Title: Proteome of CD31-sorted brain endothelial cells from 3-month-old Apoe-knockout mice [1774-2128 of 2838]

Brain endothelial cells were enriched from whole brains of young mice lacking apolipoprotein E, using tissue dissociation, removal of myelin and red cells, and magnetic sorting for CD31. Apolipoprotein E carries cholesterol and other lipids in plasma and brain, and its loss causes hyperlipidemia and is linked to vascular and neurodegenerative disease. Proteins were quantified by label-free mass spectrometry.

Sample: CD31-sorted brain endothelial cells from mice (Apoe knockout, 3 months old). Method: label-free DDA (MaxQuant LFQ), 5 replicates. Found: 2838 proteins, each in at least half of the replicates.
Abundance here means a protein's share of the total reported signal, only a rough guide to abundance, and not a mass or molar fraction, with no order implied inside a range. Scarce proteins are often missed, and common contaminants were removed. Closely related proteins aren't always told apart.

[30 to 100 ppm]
Aass (Alpha-aminoadipic semialdehyde synthase, mitochondrial); Abcb8 (Mitochondrial potassium channel ATP-binding subunit); Abcf1 (ATP-binding cassette sub-family F member 1); Abhd10 (Palmitoyl-protein thioesterase ABHD10, mitochondrial); Abi1 (Abl interactor 1); Acbd3 (Golgi resident protein GCP60); Acp1 (Low molecular weight phosphotyrosine protein phosphatase); Acp2 (Lysosomal acid phosphatase); Actr10 (Actin-related protein 10); Agpat1 (1-acyl-sn-glycerol-3-phosphate acyltransferase alpha); Agps (Alkyldihydroxyacetonephosphate synthase, peroxisomal); Aimp2 (Aminoacyl tRNA synthase complex-interacting multifunctional protein 2); Amdhd2 (N-acetylglucosamine-6-phosphate deacetylase); Ano10 (Anoctamin-10); Arf1/Arf3 (ADP-ribosylation factor 1); Arhgap17 (Rho GTPase-activating protein 17); Arhgap31 (Rho GTPase-activating protein 31); Arhgef2 (Rho guanine nucleotide exchange factor 2); Arl1 (ADP-ribosylation factor-like protein 1); Arpc1a (Actin-related protein 2/3 complex subunit 1A); Arpc5l (Actin-related protein 2/3 complex subunit 5-like protein); Asl (Argininosuccinate lyase); Ass1 (Argininosuccinate synthase); Atp11a (Phospholipid-transporting ATPase IH); Aup1 (Lipid droplet-regulating VLDL assembly factor AUP1); Bag5 (BAG family molecular chaperone regulator 5).
Bag6 (Large proline-rich protein BAG6); Bcs1l (Mitochondrial chaperone BCS1); Bin1 (Myc box-dependent-interacting protein 1); Bola3 (BolA-like protein 3); Bpgm (Bisphosphoglycerate mutase); Brk1 (Protein BRICK1); Btf3 (Transcription factor BTF3); C2cd2l (Phospholipid transfer protein C2CD2L); Ca12 (Carbonic anhydrase 12); Camk2d (Calcium/calmodulin-dependent protein kinase type II subunit delta); Capn1 (Calpain-1 catalytic subunit); Cars1 (Cysteine--tRNA ligase, cytoplasmic); Cask (Peripheral plasma membrane protein CASK); Cbl (E3 ubiquitin-protein ligase CBL); Cbx1 (Chromobox protein homolog 1); Ccdc51 (Mitochondrial potassium channel); Cdh2 (Cadherin-2); Cdipt (CDP-diacylglycerol--inositol 3-phosphatidyltransferase); Cers2 (Ceramide synthase 2); Chil3 (Chitinase-like protein 3); Chordc1 (Cysteine and histidine-rich domain-containing protein 1); Cisd3 (CDGSH iron-sulfur domain-containing protein 3, mitochondrial); Clpx (ATP-dependent clpX-like chaperone, mitochondrial); Cmas (N-acylneuraminate cytidylyltransferase); Coa3 (Cytochrome c oxidase assembly factor 3 homolog, mitochondrial); Coasy (Bifunctional coenzyme A synthase).
Comtd1 (Catechol O-methyltransferase domain-containing protein 1); Cops3 (COP9 signalosome complex subunit 3); Cops5 (COP9 signalosome complex subunit 5); Cops6 (COP9 signalosome complex subunit 6); Cops8 (COP9 signalosome complex subunit 8); Coq9 (Ubiquinone biosynthesis protein COQ9, mitochondrial); Cox4i2 (Cytochrome c oxidase subunit 4 isoform 2, mitochondrial); Cpne3 (Copine-3); Cpsf6 (Cleavage and polyadenylation specificity factor subunit 6); Cstf2 (Cleavage stimulation factor subunit 2); Ctbp2 (C-terminal-binding protein 2); Ctcf (Transcriptional repressor CTCF); Cul3 (Cullin-3); Cul5 (Cullin-5); Cyp20a1 (Cytochrome P450 20A1); Dap (Death-associated protein 1); Dclk1 (Serine/threonine-protein kinase DCLK1); Dctn4 (Dynactin subunit 4); Ddi2 (Protein DDI1 homolog 2); Ddrgk1 (DDRGK domain-containing protein 1); Ddx19a (ATP-dependent RNA helicase DDX19A); Ddx46 (Probable ATP-dependent RNA helicase DDX46); Dhcr7 (7-dehydrocholesterol reductase); Dhrs7b (Dehydrogenase/reductase SDR family member 7B); Dnajc13 (DnaJ heat shock protein family (Hsp40) member C13); Dock1 (Dedicator of cytokinesis protein 1).
Dock6 (Dedicator of cytokinesis protein 6); Dpp4 (Dipeptidyl peptidase 4); Dpy30 (Protein dpy-30 homolog); Drg2 (Developmentally-regulated GTP-binding protein 2); Ebp (3-beta-hydroxysteroid-Delta(8),Delta(7)-isomerase); Edc4 (Enhancer of mRNA-decapping protein 4); Edf1 (Endothelial differentiation-related factor 1); Eif1 (Eukaryotic translation initiation factor 1); Eif3k (Eukaryotic translation initiation factor 3 subunit K); Eif4e (Eukaryotic translation initiation factor 4E); Eif4g2 (Eukaryotic translation initiation factor 4 gamma 2); Eif5 (Eukaryotic translation initiation factor 5); Eif6 (Eukaryotic translation initiation factor 6); Emb (Embigin); Emc3 (ER membrane protein complex subunit 3); Eml4 (Echinoderm microtubule-associated protein-like 4); Enah (Protein enabled homolog); Eno2 (Gamma-enolase); Erc1 (ELKS/Rab6-interacting/CAST family member 1); Exog (Nuclease EXOG, mitochondrial); Exosc2 (Exosome complex component RRP4); Fam210a (Protein FAM210A); Farp1 (FERM, ARHGEF and pleckstrin domain-containing protein 1); Fcho2 (F-BAR domain only protein 2); Fdx1 (Adrenodoxin, mitochondrial); Fkbp15 (FK506-binding protein 15).
Fnbp1l (Formin-binding protein 1-like); Fut8 (Alpha-(1,6)-fucosyltransferase); Galm (Galactose mutarotase); Gbp5 (Guanylate-binding protein 5); Gbp7 (Guanylate-binding protein 7); Gcat (2-amino-3-ketobutyrate coenzyme A ligase, mitochondrial); Gcn1 (Stalled ribosome sensor GCN1); Gfm1 (Elongation factor G, mitochondrial); Gldc (Glycine dehydrogenase (decarboxylating), mitochondrial); Gm19935 (Predicted gene, 19935); Gmppb (Mannose-1-phosphate guanylyltransferase catalytic subunit beta); Gnai3 (Guanine nucleotide-binding protein G(i) subunit alpha-3); Golga2 (Golgin subfamily A member 2); Golga5 (Golgin subfamily A member 5); Golm2 (Protein GOLM2); Golph3 (Golgi phosphoprotein 3); Gorasp2 (Golgi reassembly-stacking protein 2); Gosr2 (Golgi SNAP receptor complex member 2); Gps1 (COP9 signalosome complex subunit 1); Gss (Glutathione synthetase); Gstt1 (Glutathione S-transferase theta-1); Gstt3 (Glutathione S-transferase theta-3); Gstz1 (Maleylacetoacetate isomerase); Guk1 (Guanylate kinase); Gusb (Beta-glucuronidase); H2-K1 (H-2 class I histocompatibility antigen, K-B alpha chain).
H2-L (H-2 class I histocompatibility antigen, L-D alpha chain); Hdgfl2 (Hepatoma-derived growth factor-related protein 2); Hdhd3 (Haloacid dehalogenase-like hydrolase domain-containing protein 3); Hexa (Beta-hexosaminidase subunit alpha); Hip1r (Huntingtin-interacting protein 1-related protein); Hm13 (Signal peptide peptidase); Hsdl1 (Inactive hydroxysteroid dehydrogenase-like protein 1); Htra2 (Serine protease HTRA2, mitochondrial); Ifitm3 (Interferon-induced transmembrane protein 3); Iigp1 (Interferon-inducible GTPase 1); Inf2 (Inverted formin-2); Ipo7 (Importin-7); Isca2 (Iron-sulfur cluster assembly 2 homolog, mitochondrial); Isoc1 (Isochorismatase domain-containing protein 1); Itgb5 (Integrin beta-5); Itsn1 (Intersectin-1); Kank2 (KN motif and ankyrin repeat domain-containing protein 2); Kcnj10 (ATP-sensitive inward rectifier potassium channel 10); Kpna3 (Importin subunit alpha-4); Kyat3 (Kynurenine--oxoglutarate transaminase 3); L2hgdh (L-2-hydroxyglutarate dehydrogenase, mitochondrial); Lclat1 (Lysocardiolipin acyltransferase 1); Lemd3 (Inner nuclear membrane protein Man1); Lgals3bp (Galectin-3-binding protein); Lgals9 (Galectin-9); Lpcat3 (Lysophospholipid acyltransferase 5).
Lrrc8c (Volume-regulated anion channel subunit LRRC8C); Lsr (Lipolysis-stimulated lipoprotein receptor); Lxn (Latexin); Lztfl1 (Leucine zipper transcription factor-like protein 1); Mag (Myelin-associated glycoprotein); Magoh/Magohb (Protein mago nashi homolog); Man2b1 (Lysosomal alpha-mannosidase); Map1a (Microtubule-associated protein 1A); Map1s (Microtubule-associated protein 1S); Map2k2 (Dual specificity mitogen-activated protein kinase kinase 2); Mapre3 (Microtubule-associated protein RP/EB family member 3); Mars1 (Methionine--tRNA ligase, cytoplasmic); Mbnl1 (Muscleblind-like protein 1); Mgll (Monoglyceride lipase); Mlycd (Malonyl-CoA decarboxylase, mitochondrial); Mpp2 (MAGUK p55 subfamily member 2); Mpp7 (MAGUK p55 subfamily member 7); Mthfd1l (Monofunctional C1-tetrahydrofolate synthase, mitochondrial); Myg1 (MYG1 exonuclease); Myl1/Myl3 (Myosin light chain 1/3, skeletal muscle isoform); Myo7a (Unconventional myosin-VIIa); Nae1 (NEDD8-activating enzyme E1 regulatory subunit); Nans (N-acetylneuraminate-9-phosphate synthase); Nars1 (Asparagine--tRNA ligase, cytoplasmic); Ncstn (Nicastrin); Ndufaf2 (NADH dehydrogenase [ubiquinone] 1 alpha subcomplex assembly factor 2).
Ndufaf7 (Protein arginine methyltransferase NDUFAF7, mitochondrial); Necap2 (Adaptin ear-binding coat-associated protein 2); Nedd4 (E3 ubiquitin-protein ligase NEDD4); Nif3l1 (NIF3-like protein 1); Nit1 (Deaminated glutathione amidase); Nit2 (Omega-amidase NIT2); Nlrx1 (NLR family member X1); Nme1 (Nucleoside diphosphate kinase A); Nop58 (Nucleolar protein 58); Nostrin (Nostrin); Nova2/Nova1 (RNA-binding protein Nova-2); Nrdc (Nardilysin); Nrip2 (Nuclear receptor-interacting protein 2); Nrm (Nurim); Nsdhl (Sterol-4-alpha-carboxylate 3-dehydrogenase, decarboxylating); Nup210 (Nuclear pore membrane glycoprotein 210); Nup214 (Nuclear pore complex protein Nup214); Nup43 (Nucleoporin Nup43); Osbp (Oxysterol-binding protein 1); Osbpl1a (Oxysterol-binding protein-related protein 1); Oxsr1 (Serine/threonine-protein kinase OSR1); Pabpn1 (Polyadenylate-binding protein 2); Pacsin3 (Protein kinase C and casein kinase II substrate protein 3); Pals1 (Protein PALS1); Pbxip1 (Pre-B-cell leukemia transcription factor-interacting protein 1); Pdap1 (28 kDa heat- and acid-stable phosphoprotein).
Pdlim2 (PDZ and LIM domain protein 2); Pdlim3 (PDZ and LIM domain protein 3); Pdxdc1 (Pyridoxal-dependent decarboxylase domain-containing protein 1); Pfdn2 (Prefoldin subunit 2); Pgp (Glycerol-3-phosphate phosphatase); Pip4k2a (Phosphatidylinositol 5-phosphate 4-kinase type-2 alpha); Pip4k2c (Phosphatidylinositol 5-phosphate 4-kinase type-2 gamma); Pitpnb (Phosphatidylinositol transfer protein beta isoform); Plat (Tissue-type plasminogen activator); Plcb3 (1-phosphatidylinositol 4,5-bisphosphate phosphodiesterase beta-3); Plrg1 (Pleiotropic regulator 1); Pnpla8 (Calcium-independent phospholipase A2-gamma); Pofut1 (GDP-fucose protein O-fucosyltransferase 1); Poglut1 (Protein O-glucosyltransferase 1); Poglut3 (Protein O-glucosyltransferase 3); Ppfibp1 (Liprin-beta-1); Ppme1 (Protein phosphatase methylesterase 1); Ppp1ca (Serine/threonine-protein phosphatase PP1-alpha catalytic subunit); Ppp5c (Serine/threonine-protein phosphatase 5); Praf2 (PRA1 family protein 2); Prkaca (cAMP-dependent protein kinase catalytic subunit alpha); Prom1 (Prominin-1); Prpf3 (U4/U6 small nuclear ribonucleoprotein Prp3); Prpsap1 (Phosphoribosyl pyrophosphate synthase-associated protein 1); Prpsap2 (Phosphoribosyl pyrophosphate synthase-associated protein 2); Prrc2c (Protein PRRC2C).
Psmd9 (26S proteasome non-ATPase regulatory subunit 9); Ptbp3 (Polypyrimidine tract-binding protein 3); Ptgr2 (Prostaglandin reductase 2); Ptpmt1 (Phosphatidylglycerophosphatase and protein-tyrosine phosphatase 1); Ptprm (Receptor-type tyrosine-protein phosphatase mu); Pttg1ip (Pituitary tumor-transforming gene 1 protein-interacting protein); Rab12 (Ras-related protein Rab-12); Rad21 (Double-strand-break repair protein rad21 homolog); Rad23b (UV excision repair protein RAD23 homolog B); Rangap1 (Ran GTPase-activating protein 1); Rcc2 (Protein RCC2); Rcsd1 (CapZ-interacting protein); Rexo2 (Oligoribonuclease, mitochondrial); Rheb (GTP-binding protein Rheb); Rigi (Antiviral innate immune response receptor RIG-I); Ripor1 (Rho family-interacting cell polarization regulator 1); Rmdn1 (Regulator of microtubule dynamics protein 1); Rnaset2b/Rnaset2a (Ribonuclease T2-B); Rock1 (Rho-associated protein kinase 1); Rpe (Ribulose-phosphate 3-epimerase); S100a10 (Protein S100-A10); Sart3 (Spliceosome associated factor 3, U4/U6 recycling protein); Scamp2 (Secretory carrier-associated membrane protein 2); Sdhc (Succinate dehydrogenase cytochrome b560 subunit, mitochondrial); Sec13 (Protein SEC13 homolog); Sec24b (SEC24 homolog B, COPII coat complex component).
Sel1l (Protein sel-1 homolog 1); Selenot (Thioredoxin reductase-like selenoprotein T); Sephs1 (Selenide, water dikinase 1); Serpinb6b (NK13); Sgta (Small glutamine-rich tetratricopeptide repeat-containing protein alpha); Sh3gl1 (Endophilin-A2); Sh3glb2 (Endophilin-B2); Sil1 (Nucleotide exchange factor SIL1); Sirt5 (NAD-dependent protein deacylase sirtuin-5, mitochondrial); Slc12a9 (Solute carrier family 12 member 9); Slc22a8 (Organic anion transporter 3); Slc25a42 (Mitochondrial coenzyme A transporter SLC25A42); Slc30a9 (Proton-coupled zinc antiporter SLC30A9, mitochondrial); Slc4a7 (Sodium bicarbonate cotransporter 3); Slfn5 (Schlafen family member 5); Sltm (SAFB-like transcription modulator); Smap1 (Stromal membrane-associated protein 1); Smarca2 (SWI/SNF-related matrix-associated actin-dependent regulator of chromatin subfamily A member 2); Smarca5 (SWI/SNF-related matrix-associated actin-dependent regulator of chromatin subfamily A member 5); Smpd1 (Sphingomyelin phosphodiesterase); Smpd2 (Sphingomyelin phosphodiesterase 2); Snap25 (Synaptosomal-associated protein 25); Snap91 (Clathrin coat assembly protein AP180); Snrnp40 (U5 small nuclear ribonucleoprotein 40 kDa protein); Snrpb/Snrpn (Small nuclear ribonucleoprotein-associated protein B); Snrpb2 (U2 small nuclear ribonucleoprotein B'').
Snrpc (U1 small nuclear ribonucleoprotein C); Snrpd3 (Small nuclear ribonucleoprotein Sm D3); Snx9 (Sorting nexin-9); Srp54 (Signal recognition particle subunit SRP54); Srpra (Signal recognition particle receptor subunit alpha); Srrm1 (Serine/arginine repetitive matrix protein 1); Ssbp1 (Single-stranded DNA-binding protein, mitochondrial); St3gal6 (Type 2 lactosamine alpha-2,3-sialyltransferase); Stat3 (Signal transducer and activator of transcription 3); Strn3 (Striatin-3); Sts (Steryl-sulfatase); Stt3b (Dolichyl-diphosphooligosaccharide--protein glycosyltransferase subunit STT3B); Stx3 (Syntaxin-3); Stx4 (Syntaxin-4); Sub1 (Activated RNA polymerase II transcriptional coactivator p15); Supt5h (Transcription elongation factor SPT5); Surf1 (Surfeit locus protein 1); Syne2 (Nesprin-2); Synj2bp (Synaptojanin-2-binding protein); Taco1 (Translational activator of cytochrome c oxidase 1); Tap1 (Antigen peptide transporter 1); Tars1 (Threonine--tRNA ligase 1, cytoplasmic); Tbca (Tubulin-specific chaperone A); Tbcb (Tubulin-folding cofactor B); Tbcd (Tubulin-specific chaperone D); Tbl2 (Transducin beta-like protein 2).
Tecpr1 (Tectonin beta-propeller repeat-containing protein 1); Tgoln1/Tgoln2 (Trans-Golgi network integral membrane protein 1); Them6 (Protein THEM6); Thy1 (Thy-1 membrane glycoprotein); Tmed5 (Transmembrane emp24 domain-containing protein 5); Tmem109 (Voltage-gated monoatomic cation channel TMEM109); Tmem11 (Transmembrane protein 11, mitochondrial); Tmem72 (Transmembrane protein 72); Tnpo1 (Transportin-1); Tomm34 (Mitochondrial import receptor subunit TOM34); Tor1aip2 (Torsin-1A-interacting protein 2); Tpm3 (Tropomyosin alpha-3 chain); Trappc11 (Trafficking protein particle complex subunit 11); Trappc3 (Trafficking protein particle complex subunit 3); Triap1 (TP53-regulated inhibitor of apoptosis 1); Trir (Telomerase RNA component interacting RNase); Trmt112 (Multifunctional methyltransferase subunit TRM112-like protein); Trnt1 (CCA tRNA nucleotidyltransferase 1, mitochondrial); Trpv4 (Transient receptor potential cation channel subfamily V member 4); Tsg101 (Tumor susceptibility gene 101 protein); Tspan31 (Tetraspanin-31); Ttyh1 (Protein tweety homolog 1); Tubb3 (Tubulin beta-3 chain); Txnrd2 (Thioredoxin reductase 2, mitochondrial); U2surp (U2 snRNP-associated SURP motif-containing protein); Uba3 (NEDD8-activating enzyme E1 catalytic subunit).
Ube2i (SUMO-conjugating enzyme UBC9); Ubqln1 (Ubiquilin-1); Ubr4 (E3 ubiquitin-protein ligase UBR4); Ubxn1 (UBX domain-containing protein 1); Ubxn4 (UBX domain-containing protein 4); Ufc1 (Ubiquitin-fold modifier-conjugating enzyme 1); Ufm1 (Ubiquitin-fold modifier 1); Usp14 (Ubiquitin carboxyl-terminal hydrolase 14); Usp39 (Ubiquitin carboxyl-terminal hydrolase 39); Vps25 (Vacuolar protein-sorting-associated protein 25); Vps26a (Vacuolar protein sorting-associated protein 26A); Vps45 (Vacuolar protein sorting-associated protein 45); Washc2 (WASH complex subunit 2); Ybx3 (Y-box-binding protein 3); Yes1 (Tyrosine-protein kinase Yes); Ykt6 (Synaptobrevin homolog YKT6); Zfpl1 (Zinc finger protein-like 1).